STT3A (Dolichyl-diphosphooligosaccharide--protein glycosyltransferase subunit STT3A) in Homo sapiens (entries 1 to 275 of 1101)

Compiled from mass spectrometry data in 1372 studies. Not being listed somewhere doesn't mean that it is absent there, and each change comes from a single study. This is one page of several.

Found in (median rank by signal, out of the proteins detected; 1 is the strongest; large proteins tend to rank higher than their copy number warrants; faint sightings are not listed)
- exocrine pancreas  no. 93 of 5800 (2 studies, 87 to 99)
- cultured cancer cells  no. 200 of 8300 (1 study)
- N/TERT-1 keratinocytes  no. 200 of 6900 (1 study)
- hepatic stellate cells  no. 210 of 6400 (1 study)
- pancreatic islets  no. 180 of 4700 (3 studies, 100 to 1400)
- valve interstitial cells  no. 280 of 7600 (1 study)
- liver sinusoidal endothelial cells  no. 270 of 6800 (1 study)
- pelvis  no. 260 of 5400 (1 study)
- exocrine pancreas parenchyma  no. 180 of 2500 (1 study)
- SW1463 cells  no. 330 of 8600 (1 study)
- LNCaP AI cells  no. 300 of 6700 (1 study)
- iPSC-derived cardioids  no. 250 of 4600 (1 study)
- 3D bone model  no. 220 of 3300 (1 study)
- pancreas  no. 220 of 3600 (6 studies, 190 to 500)
- Hs 578T cells  no. 290 of 5800 (1 study)
- TIG-3 cells  no. 320 of 6700 (1 study)
- MKN45 cells  no. 190 of 2400 (1 study)
- proximal tubular epithelial cells  no. 320 of 6400 (1 study)
- mesangial cells  no. 330 of 6800 (1 study)
- liver microtissues  no. 150 of 1300 (1 study)
- NUGC-4 cells  no. 200 of 2300 (1 study)
- RH36 cells  no. 280 of 4300 (1 study)
- bladder cancer cell lines  no. 300 of 4900 (1 study)
- HSMM-C3 cells  no. 280 of 4100 (1 study)
- fibroblasts  no. 340 of 5700 (6 studies, 200 to 1900)
- articular chondrocytes  no. 390 of 7200 (1 study)
- prostate cancer cells  no. 390 of 7100 (3 studies, 320 to 710)
- JHOC-5 cells  no. 380 of 6900 (2 studies, 330 to 430)
- alveolar type 2 epithelial cells  no. 240 of 2600 (1 study)
- ME-1 cells  no. 370 of 5800 (1 study)
- endothelial colony forming cells  no. 450 of 8300 (1 study)
- bile duct  no. 350 of 4600 (1 study)
- MRC-5 cells (Homo sapiens with Simian adenovirus Y25 with Severe acute respiratory syndrome coronavirus 2)  no. 400 of 5900 (1 study)
- KURAMOCHI cells  no. 380 of 5100 (1 study)
- NCI-H660 cells  no. 520 of 9500 (1 study)
- liver spheroids  no. 330 of 3700 (2 studies, 280 to 370)
- GAMG cells  no. 460 of 7000 (2 studies, 160 to 760)
- RERF-LC-KJ cells  no. 320 of 3300 (1 study)
- cardiac endothelial cells  no. 510 of 8400 (1 study)
- jejunal enteroids  no. 460 of 6700 (1 study)
- induced hepatocytes  no. 430 of 5900 (1 study)
- synovial membrane  no. 470 of 7000 (1 study)
- pericytes  no. 460 of 6500 (1 study)
- blood outgrowth endothelial cells  no. 520 of 8300 (1 study)
- WM239A cells  no. 480 of 7200 (1 study)
- HepG2 cells  no. 440 of 6000 (20 studies, middle half 260 to 820)
- RMG-1 cells  no. 290 of 2500 (1 study)
- Flp-In T-REx 293 cells  no. 520 of 8300 (1 study)
- IGROV1 cells  no. 410 of 5200 (1 study)
- Merkel cell carcinoma xenograft tumor (Homo sapiens with Mus musculus)  no. 600 of 11000 (1 study)
- H441 cells  no. 510 of 7600 (3 studies, 290 to 600)
- iPSC-derived astrocytes (Homo sapiens with JC polyomavirus)  no. 510 of 7600 (1 study)
- OV231 cells  no. 500 of 7200 (1 study)
- iPSC-derived endothelial cells  no. 490 of 6700 (1 study)
- skull  no. 390 of 4200 (2 studies, 370 to 400)
- HFE145 cells  no. 290 of 2400 (1 study)
- patient-derived tumoroids  no. 490 of 6600 (1 study)
- BT-549 cells  no. 510 of 7000 (3 studies, 410 to 1400)
- PEO1 cells  no. 480 of 6300 (1 study)
- CD4+ CAR-T cells  no. 440 of 5100 (1 study)
- placenta barrier model  no. 520 of 7000 (1 study)
- kidney endothelial cells  no. 570 of 8500 (1 study)
- macrophages  no. 380 of 3600 (2 studies, 140 to 610)
- SCC-25 cells  no. 360 of 3300 (1 study)
- lung endothelial cells  no. 580 of 8500 (1 study)
- brain endothelial cells  no. 580 of 8500 (1 study)
- liver endothelial cells  no. 580 of 8400 (1 study)
- pelvis bone marrow  no. 470 of 5500 (1 study)
- cholangiocytes  no. 560 of 7500 (1 study)
- neural stem cells  no. 590 of 8400 (2 studies, 500 to 680)
- A673 cells  no. 500 of 5900 (2 studies, 390 to 610)
- vertebra  no. 490 of 5700 (1 study)
- SF188 cells  no. 340 of 2800 (1 study)
- brain microvascular endothelial cells  no. 460 of 4900 (5 studies, 360 to 960)
- kidney tubular epithelial cells  no. 630 of 9200 (1 study)
- olfactory neuroepithelial cells  no. 360 of 2900 (1 study)
- ARPE-19 cells  no. 540 of 6600 (2 studies, 520 to 550)
- hepatocytes  no. 400 of 3500 (7 studies, 290 to 730)
- 1BR3-hTERT cells  no. 580 of 7400 (1 study)
- Mono-Mac-6 cells  no. 520 of 6000 (1 study)
- AC16 cells  no. 550 of 6500 (2 studies, 470 to 630)
- PNT1A cells  no. 500 of 5300 (1 study)
- Huh7 cells (Homo sapiens with MERS coronavirus)  no. 570 of 6900 (1 study)
- neuroblastoma cells  no. 430 of 3800 (1 study)
- bone marrow mesenchymal stromal cells  no. 490 of 4800 (2 studies, 330 to 650)
- PLB-985 cells  no. 550 of 5900 (1 study)
- thoracic aorta  no. 590 of 6800 (1 study)
- cancer-associated fibroblasts  no. 590 of 6700 (2 studies, 410 to 770)
- glioblastoma cells  no. 580 of 6400 (5 studies, 350 to 1000)
- D283 Med cells  no. 710 of 9600 (1 study)
- femoral artery  no. 440 of 3600 (1 study)
- temporal artery  no. 470 of 4200 (1 study)
- OMM2.3 cells  no. 420 of 3300 (1 study)
- MM6 cells  no. 560 of 5900 (1 study)
- CuFi-5 cells  no. 440 of 3700 (1 study)
- glioma stem cells  no. 610 of 7000 (3 studies, 540 to 770)
- HepAD38 cells  no. 480 of 4400 (1 study)
- A2780 cells  no. 630 of 7300 (3 studies, 560 to 3700)
- CD8+ CAR-T cells  no. 590 of 6400 (1 study)
- gastric cancer cell lines  no. 640 of 7500 (1 study)
- pluripotent stem cells  no. 560 of 5600 (1 study)
- metastatic tumor  no. 340 of 2100 (1 study)
- primary hepatocytes  no. 530 of 4900 (3 studies, 400 to 560)
- THP-1 macrophages  no. 520 of 4800 (9 studies, middle half 460 to 770)
- LX-2 cells  no. 650 of 7300 (2 studies, 480 to 810)
- aortic endothelial cells  no. 590 of 6100 (2 studies, 590 to 600)
- astrocytes (Homo sapiens with Severe acute respiratory syndrome coronavirus 2)  no. 570 of 5600 (1 study)
- astrocytes  no. 480 of 4000 (3 studies, 320 to 500)
- MDA-MB-435 cells  no. 340 of 2000 (1 study)
- gingival fibroblasts (Homo sapiens with Human alphaherpesvirus 1)  no. 550 of 5200 (1 study)
- transplanted colon organoids  no. 530 of 4700 (1 study)
- CaOV3 cells  no. 550 of 5000 (1 study)
- medulloblastoma tumor  no. 700 of 8300 (1 study)
- bone marrow stromal cells  no. 410 of 2800 (2 studies, 180 to 640)
- HPNE cells  no. 550 of 4900 (1 study)
- enteroids  no. 620 of 6300 (1 study)
- liver metastasis  no. 660 of 7000 (1 study)
- RPMI-8226 cells  no. 620 of 6200 (2 studies, 400 to 830)
- hepatocyte spheroids  no. 440 of 3200 (3 studies, 420 to 630)
- OVCAR-3 cells  no. 730 of 8700 (2 studies, 430 to 1000)
- MRC-5 cells  no. 470 of 3600 (2 studies, 460 to 480)
- astrocytes (Homo sapiens with Human immunodeficiency virus 1 with Severe acute respiratory syndrome coronavirus 2)  no. 590 of 5600 (1 study)
- DU145 cells  no. 620 of 6200 (2 studies, 570 to 670)
- HFF-1 cells (Homo sapiens with Human betaherpesvirus 5)  no. 560 of 5100 (1 study)
- Calu-3 cells  no. 680 of 7400 (2 studies, 280 to 1100)
- craniopharyngioma  no. 480 of 3600 (1 study)
- MCF7 and T47D cells  no. 680 of 7400 (1 study)
- dermal lymphatic endothelial cells  no. 540 of 4600 (1 study)
- bone marrow stromal stem cells  no. 490 of 3700 (1 study)
- lentoid bodies  no. 750 of 8700 (1 study)
- T-REx-293 cells  no. 680 of 7100 (2 studies, 490 to 870)
- iPSC-derived cardiac cells  no. 670 of 6800 (1 study)
- PSN1 cells  no. 770 of 8900 (1 study)
- bronchoalveolar lavage fluid  no. 550 of 4600 (1 study)
- HMy2.C1R cells  no. 720 of 7700 (1 study)
- osteoblasts  no. 690 of 7100 (1 study)
- ovarian carcinoma  no. 540 of 4400 (1 study)
- Huh7 cells  no. 680 of 6900 (13 studies, middle half 440 to 890)
- Mast97 cells  no. 770 of 8700 (1 study)
- EOL-1 cells  no. 630 of 5900 (1 study)
- pleura  no. 610 of 5500 (1 study)
- low-density neutrophils  no. 470 of 3200 (1 study)
- HEL cells  no. 610 of 5500 (1 study)
- cardiac microtissue  no. 480 of 3300 (1 study)
- BLM cells  no. 730 of 7700 (1 study)
- Huh7 cells (Homo sapiens with SARS coronavirus)  no. 670 of 6500 (1 study)
- OE19 cells  no. 480 of 3200 (1 study)
- NB1 cells  no. 760 of 8300 (2 studies, 760 to 770)
- SU.86.86 cells  no. 740 of 7900 (1 study)
- meibomian gland carcinoma cells  no. 510 of 3800 (1 study)
- MKL-1 cells (Homo sapiens with Merkel cell polyomavirus)  no. 520 of 3900 (1 study)
- KG-1a cells  no. 650 of 6000 (1 study)
- QBI-293 cells  no. 700 of 7000 (1 study)
- peripheral blood leukemia cells  no. 640 of 5600 (3 studies, 600 to 690)
- umbilical vein endothelial cells  no. 620 of 5400 (5 studies, 290 to 1600)
- MV4-11 cells  no. 680 of 6300 (6 studies, 440 to 820)
- breast cell lines  no. 410 of 2300 (1 study)
- CD4+ T cells  no. 750 of 7700 (2 studies, 420 to 1100)
- monocytes (Homo sapiens with Zika virus)  no. 460 of 2800 (1 study)
- cervical squamous cell carcinoma cells  no. 690 of 6300 (1 study)
- UT-7 cells  no. 660 of 5900 (1 study)
- SaOS-2 cells  no. 630 of 5400 (2 studies, 460 to 810)
- pheochromocytoma cells  no. 520 of 3600 (1 study)
- RD cells  no. 760 of 7700 (2 studies, 320 to 1200)
- urothelial tumoroids  no. 540 of 3800 (1 study)
- peripheral blood AML blasts  no. 650 of 5500 (1 study)
- MEG-01 cells  no. 740 of 7300 (2 studies, 700 to 790)
- vertebra bone marrow  no. 640 of 5400 (1 study)
- LNCaP cells  no. 620 of 5000 (8 studies, middle half 490 to 820)
- bone marrow  no. 540 of 3800 (2 studies, 510 to 580)
- CD34+ bone marrow cells  no. 560 of 4100 (1 study)
- Caco-2 cells (Homo sapiens with Severe acute respiratory syndrome coronavirus 2)  no. 620 of 5100 (4 studies, 260 to 1800)
- distal colon  no. 350 of 1600 (1 study)
- colorectal adenoma  no. 640 of 5200 (2 studies, 520 to 760)
- jejunal mucosa  no. 710 of 6400 (1 study)
- colon organoids  no. 650 of 5400 (2 studies, 580 to 720)
- LS180 cells  no. 920 of 11000 (1 study)
- endothelial cells  no. 460 of 2700 (2 studies, 180 to 740)
- colon goblet cells  no. 730 of 6800 (1 study)
- pancreatic tumor epithelium  no. 500 of 3200 (1 study)
- hCMEC/D3 cells  no. 670 of 5500 (2 studies, 560 to 770)
- HFF-1 cells  no. 620 of 4700 (4 studies, 420 to 1400)
- 22Rv1 cells  no. 650 of 5200 (7 studies, 480 to 1400)
- AGS cells  no. 660 of 5300 (3 studies, 500 to 1000)
- cytotrophoblast progenitor cells  no. 490 of 2900 (1 study)
- SET-2 cells  no. 700 of 5900 (1 study)
- SK-MEL-147 cells  no. 810 of 8000 (1 study)
- BT-20 cells  no. 710 of 6000 (2 studies, 550 to 860)
- HSC-6 cells  no. 520 of 3200 (1 study)
- UM-UC-3 cells  no. 590 of 4100 (2 studies, 510 to 660)
- HBLAK cells  no. 450 of 2400 (1 study)
- oral squamous cell carcinoma  no. 620 of 4600 (1 study)
- urothelial tumor cells  no. 560 of 3700 (1 study)
- U251 cells  no. 680 of 5400 (3 studies, 450 to 920)
- SK-HEP-1 cells  no. 560 of 3600 (1 study)
- occipital artery  no. 600 of 4200 (1 study)
- pancreatic neuroendocrine neoplasm  no. 770 of 7000 (1 study)
- AML blasts  no. 660 of 5000 (1 study)
- SD-1 cells  no. 700 of 5700 (1 study)
- hepatocyte-like cells  no. 530 of 3300 (1 study)
- mature scar  no. 350 of 1400 (1 study)
- pericytes (Homo sapiens with Human immunodeficiency virus 1 with Severe acute respiratory syndrome coronavirus 2)  no. 740 of 6500 (1 study)
- proximal colon  no. 360 of 1600 (1 study)
- TT cells  no. 840 of 8100 (1 study)
- CHP-212 cells  no. 410 of 1900 (1 study)
- HFF cells infected with parasites (Toxoplasma gondii with Homo sapiens)  no. 590 of 4000 (1 study)
- amniotic fluid cells  no. 480 of 2700 (1 study)
- SEM cells  no. 840 of 8100 (1 study)
- KCNR cells  no. 880 of 8700 (1 study)
- SK-MEL-2 cells  no. 760 of 6600 (1 study)
- RCC4 cells  no. 750 of 6300 (1 study)
- bone marrow plasma cells  no. 660 of 4900 (2 studies, 510 to 810)
- NCH82 cells  no. 480 of 2600 (1 study)
- HL-60 cells  no. 640 of 4600 (6 studies, 310 to 2000)
- PL-21 cells  no. 720 of 5700 (1 study)
- Hep3B2.1-7 cells  no. 770 of 6600 (1 study)
- NIH:OVCAR-3 cells  no. 670 of 4900 (1 study)
- dermal fibroblasts  no. 700 of 5300 (10 studies, middle half 410 to 960)
- pancreatic tumor  no. 680 of 5100 (4 studies, 290 to 720)
- skin fibroblasts  no. 620 of 4300 (8 studies, middle half 360 to 760)
- HFFF2 cells (Homo sapiens with Human betaherpesvirus 5)  no. 800 of 6800 (1 study)
- iPSC-derived microglia  no. 780 of 6500 (3 studies, 620 to 1200)
- WI-38 cells  no. 490 of 2500 (1 study)
- LS1034 cells  no. 860 of 7900 (1 study)
- trophectoderm-like cells  no. 910 of 8600 (1 study)
- HUVEC  no. 780 of 6300 (6 studies, 560 to 930)
- AMO-1 cells  no. 710 of 5300 (1 study)
- skull bone marrow  no. 650 of 4300 (1 study)
- Caco-2 cells  no. 660 of 4500 (7 studies, 290 to 4300)
- Ewing sarcoma xenograft tumors (Homo sapiens with Mus musculus)  no. 740 of 5600 (1 study)
- bone marrow mesenchymal stem cells  no. 740 of 5500 (2 studies, 490 to 990)
- SUM159PT cells  no. 750 of 5600 (5 studies, 610 to 3700)
- LPS141 cells  no. 820 of 6600 (1 study)
- intestinal organoid monolayers (Homo sapiens with microbial community)  no. 800 of 6300 (1 study)
- HFFF2 cells  no. 820 of 6700 (1 study)
- skin mast cells  no. 540 of 2900 (1 study)
- granulosa cells  no. 630 of 4000 (4 studies, 380 to 870)
- ovarian tumor  no. 860 of 7300 (3 studies, 670 to 950)
- ovarian clear cell carcinoma cells  no. 790 of 6100 (1 study)
- gastric tumor tissue  no. 390 of 1500 (1 study)
- SNU-C5 cells (Homo sapiens with Escherichia coli)  no. 960 of 9100 (1 study)
- THP-1 cells  no. 670 of 4400 (20 studies, middle half 500 to 1000)
- iPSC-derived neural cells  no. 920 of 8300 (1 study)
- ascending colon  no. 480 of 2300 (1 study)
- ES-2 cells  no. 710 of 4800 (1 study)
- epidermal keratinocytes  no. 600 of 3400 (2 studies, 470 to 720)
- head and neck squamous cell carcinoma tumor  no. 980 of 9200 (1 study)
- liver  no. 700 of 4700 (21 studies, middle half 560 to 910)
- tumor pericytes  no. 770 of 5600 (1 study)
- testis  no. 640 of 3900 (2 studies, 600 to 680)
- metastatic pancreatic ductal adenocarcinoma tumor  no. 860 of 7000 (1 study)
- synovial fibroblasts  no. 800 of 6000 (1 study)
- podocytes  no. 530 of 2700 (2 studies, 340 to 730)
- A549 cells (Homo sapiens with Simian adenovirus Y25 with Severe acute respiratory syndrome coronavirus 2)  no. 830 of 6400 (1 study)
- placental villi  no. 590 of 3200 (1 study)
- PC-3 cells  no. 790 of 5800 (10 studies, middle half 420 to 1000)
- HEL92.1.7 cells  no. 790 of 5800 (1 study)
- iPSC-derived astrocytes  no. 860 of 6800 (4 studies, 610 to 1100)
- ABC-1 cells  no. 600 of 3300 (1 study)
- placental villi (Homo sapiens with Zika virus)  no. 590 of 3200 (1 study)
- KM12 cells  no. 770 of 5500 (2 studies, 380 to 1200)
- OCI-AML2 cells  no. 760 of 5200 (2 studies, 550 to 960)
- MAST109 cells  no. 980 of 8700 (1 study)
- C-28/I2 cells  no. 650 of 3800 (1 study)
- gastric tumor stroma  no. 420 of 1500 (1 study)
- MOLM-13 cells  no. 740 of 4800 (4 studies, 600 to 1500)
- MFM223 and MDA-MB-231 cells  no. 880 of 6900 (1 study)
- MDA-MB-468 cells  no. 790 of 5600 (5 studies, 690 to 960)
- SW1990 cells  no. 890 of 7000 (1 study)
- iPSC-derived cardiomyocyte differentiation culture  no. 700 of 4400 (1 study)
- A549-hACE2 cells  no. 870 of 6700 (1 study)
- hTERT RPE-1 cells  no. 900 of 7100 (3 studies, 820 to 1400)
- KM12SM cells  no. 870 of 6700 (1 study)
- SK-N-BE(2) cells (Homo sapiens with Human alphaherpesvirus 3)  no. 800 of 5600 (1 study)
- LP-1 cells  no. 970 of 8100 (1 study)